**BMAL2 Basic helix-loop-helix ARNT-like protein 2 in Homo sapiens**

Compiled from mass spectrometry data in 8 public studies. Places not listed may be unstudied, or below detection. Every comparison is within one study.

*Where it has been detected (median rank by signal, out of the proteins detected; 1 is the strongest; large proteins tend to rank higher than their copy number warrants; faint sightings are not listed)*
  HBEC3-KT cells  no. 2900 of 4600 (1 study)
  PC-3 cells  no. 5600 of 9000 (1 study)

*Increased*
  human Huh7 hepatoma cells | 10 mM FAC vs untreated | 1.8x (n=4)

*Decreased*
  human HT-1080 fibrosarcoma cells | elesclomol with CuCl2 vs vehicle (DMSO) | 1.4x (n=3)
  human HT-1080 fibrosarcoma cells | RSL3 vs vehicle (DMSO) | 1.4x (n=3)
  human induced pluripotent stem cells 201B7 vs human dermal fibroblasts HDF1388 in culture | iPSC 201B7 vs parental dermal fibroblasts | quantified only in Fibroblasts (n=3)
  human PC3 cells | compound T (48 h) vs DMSO | 3x (n=3)

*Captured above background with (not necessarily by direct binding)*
  RIME pull-downs from human 42D enzalutamide-resistant prostate cancer cells | ARNTL pull-down vs IgG, enzalutamide-resistant 42D cells | quantified only in ARNTL 42D (n=4)
  RIME pull-downs from human LNCaP prostate cancer cells | ARNTL pull-down vs IgG, cells in FBS | quantified only in ARNTL FBS (n=4)
  RIME pull-downs from human LNCaP prostate cancer cells | ARNTL pull-down vs IgG, cells treated with enzalutamide for 48 h | quantified only in ARNTL enzalutamide (n=4)

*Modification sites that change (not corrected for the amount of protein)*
  K304 acetylation (Q8WYA1): human HAP1 cells | MS-275 (3 µM, 24 h) vs untreated | 1.5x higher (n=3)
  S55 phosphorylation (Q8WYA1): human HaCaT cells | 10% serum (10 min) vs untreated | 4.2x higher (n=4)